Title: RPS1 – Small ribosomal subunit protein bS1c, Arabidopsis thaliana [Q93VC7]

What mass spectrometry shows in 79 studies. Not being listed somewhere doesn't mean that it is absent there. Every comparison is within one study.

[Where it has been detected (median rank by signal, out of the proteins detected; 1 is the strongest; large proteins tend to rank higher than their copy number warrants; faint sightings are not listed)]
- seedling (Arabidopsis thaliana with Actinacidiphila cocklensis)	rank 130 of 2400 (1 study)
- seedling (Arabidopsis thaliana with Actinacidiphila bryophytorum)	rank 140 of 2400 (1 study)
- rosette	rank 140 of 2500 (5 studies, 100 to 220)
- shoot	rank 210 of 4100 (6 studies, 100 to 2700)
- seedling	rank 210 of 3900 (20 studies, middle half 130 to 300)
- leaf	rank 150 of 2100 (17 studies, middle half 140 to 210)
- whole plant	rank 300 of 4600 (5 studies, 230 to 950)
- leaf epidermis (Arabidopsis thaliana with Fusarium graminearum)	rank 450 of 3600 (1 study)
- leaf epidermis	rank 520 of 3700 (1 study)
- seed	rank 1900 of 7800 (1 study)
- dry seed	rank 1300 of 2800 (1 study)
- cell suspension culture	rank 2000 of 4800 (1 study)
- mature pollen	rank 1900 of 3700 (1 study)
- cultured cells	rank 2100 of 3500 (1 study)
- root	rank 3400 of 6200 (4 studies, 2900 to 3900)

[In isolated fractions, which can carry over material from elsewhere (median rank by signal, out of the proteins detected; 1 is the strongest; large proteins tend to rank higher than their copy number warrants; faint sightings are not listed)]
- chloroplasts	rank 110 of 2000 (2 studies, 77 to 150)
- leaf, chloroplasts	rank 120 of 1400 (1 study)
- thylakoid, stroma lamellae	rank 71 of 410 (1 study)
- leaf, thylakoid membranes	rank 120 of 1100 (3 studies, 100 to 160)
- leaf nuclei, nuclear extract	rank 250 of 1600 (1 study)
- seed, monosomes	rank 650 of 6300 (1 study)
- cotyledon, soluble fraction	rank 360 of 1800 (1 study)
- leaf, membranes	rank 440 of 2600 (1 study)
- leaf, ammonium sulfate fraction	rank 360 of 1300 (1 study)
- shoot, thylakoids	rank 520 of 2600 (1 study)
- leaf, cell wall	rank 480 of 2300 (1 study)
- seed, polysomes	rank 740 of 5300 (1 study)
- inflorescence, nuclei-enriched extract	rank 750 of 3200 (1 study)

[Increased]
- KEA3.3-GFP expression vs kea3-1 mutant, in BN-PAGE band 2 of solubilized thylakoid membranes from Arabidopsis thaliana leaves: quantified only in KEA3.3-GFP in kea3-1 (n=3)
- 48 h vs 26 h after imbibition, in seeds of Arabidopsis thaliana Col-0: 4.3-fold (n=3)
- 72 h vs 48 h after imbibition, in seeds of Arabidopsis thaliana Col-0: 3-fold (n=3)
- clpc1 mutant vs wild type, in seedlings of Arabidopsis thaliana Col-0: 1.8-fold (n=3)
- 24 h white light vs 0 h (etiolated), in whole seedlings of Arabidopsis thaliana Col-0 grown 3 days in the dark: 2.9-fold (n=3)
- 48 h white light vs 0 h (etiolated), in whole seedlings of Arabidopsis thaliana Col-0 grown 3 days in the dark: 3.6-fold (n=3)
- 72 h white light vs 0 h (etiolated), in whole seedlings of Arabidopsis thaliana Col-0 grown 3 days in the dark: 4.1-fold (n=3)
- 96 h white light vs 0 h (etiolated), in whole seedlings of Arabidopsis thaliana Col-0 grown 3 days in the dark: 4.2-fold (n=3)
- light-grown vs dark-grown, in Arabidopsis thaliana cell suspension cultures: 1.7-fold (n=4)

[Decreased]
- iron deficiency vs control, in rosette leaves of hydroponically grown Arabidopsis thaliana Col-0 plants: 1.5-fold (n=4)
- simultaneous copper and iron deficiency vs control, in rosette leaves of hydroponically grown Arabidopsis thaliana Col-0 plants: 1.7-fold (n=4)
- Cvi-0 vs Col-0, imbibed seeds, monosomal fraction, in seeds of Arabidopsis thaliana accession Cvi-0 vs seeds of Arabidopsis thaliana accession Col-0: 9.4-fold (n=3)
- Cvi-0 vs Col-0, imbibed seeds, polysomal fraction, in seeds of Arabidopsis thaliana accession Cvi-0 vs seeds of Arabidopsis thaliana accession Col-0: 4.2-fold (n=3)
- bpg2-2 mutant vs wild type, in 3-day-old Arabidopsis thaliana seedlings: 3.4-fold (n=3)
- heterozygous uS10c deletion vs wild type, in 3-day-old Arabidopsis thaliana seedlings: 1.8-fold (n=3)
- bpg2 mutant with heterozygous uS10c deletion vs wild type, in 3-day-old Arabidopsis thaliana seedlings: 5.6-fold (n=3)
- 150 mM NaCl for 2 days vs untreated, in Col-0, in seedlings of Arabidopsis thaliana Col-0: 2.9-fold (n=3)
- lincomycin vs untreated, in Col-0, in 6-day-old Arabidopsis thaliana Col-0 seedlings: 26-fold (n=3)
- lincomycin vs untreated, in gun1-102 mutant, in 6-day-old Arabidopsis thaliana gun1-102 mutant seedlings: 30-fold (n=3)
- var1-1 mutant vs wild type, under cold stress at 12 °C, in whole Arabidopsis thaliana plants: 3.4-fold (n=3)
- nitrogen starvation vs control with nitrogen, in Arabidopsis thaliana Col-0 plants: 1.9-fold (n=4)
- nitrogen starvation vs control with nitrogen, in atg5 knockout, in Arabidopsis thaliana plants: 3.3-fold (n=4)
- nitrogen starvation vs control with nitrogen, in atg7 knockout, in Arabidopsis thaliana plants: 3-fold (n=4)
- nitrogen starvation vs control with nitrogen, in atg8 nine-gene mutant, in Arabidopsis thaliana plants: 2.4-fold (n=4)

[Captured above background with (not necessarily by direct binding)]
- UV crosslinked vs non-crosslinked oligo(dT) capture, in oligo(dT) RNA interactome capture pull-downs from leaves of mature Arabidopsis thaliana Col-0 plants: 26-fold (n=4)
- YFP-RH3 pull-down vs untransformed control, Pst DC3000 hrcC- inoculated, in anti-GFP pull-downs from leaves of adult Arabidopsis thaliana plants inoculated with Pseudomonas syringae pv. tomato DC3000 hrcC-: 3.9-fold (n=3)
- YFP-RH3 pull-down vs untransformed control, Pst DC3000 (HopZ1a) inoculated, in anti-GFP pull-downs from leaves of adult Arabidopsis thaliana plants inoculated with Pseudomonas syringae pv. tomato DC3000 (HopZ1a): 3-fold (n=3)
- NFU1-GFP pull-down vs GFP alone, in anti-GFP pull-downs from 14-day-old Arabidopsis thaliana seedlings: 4.7-fold (n=4)
- SWP73A-YFP pull-down vs YFP-only control, in anti-GFP pull-downs from three-week-old Arabidopsis thaliana plants: 3.9-fold (n=6)
- SWP73B-YFP pull-down vs YFP-only control, in anti-GFP pull-downs from three-week-old Arabidopsis thaliana plants: 3.7-fold (n=6)
- RGA-TurboID pull-down vs GFP-TurboID control, in streptavidin pull-downs from Arabidopsis thaliana seedlings expressing RGA-TurboID vs streptavidin pull-downs from Arabidopsis thaliana seedlings expressing GFP-TurboID: 2.2-fold (n=3)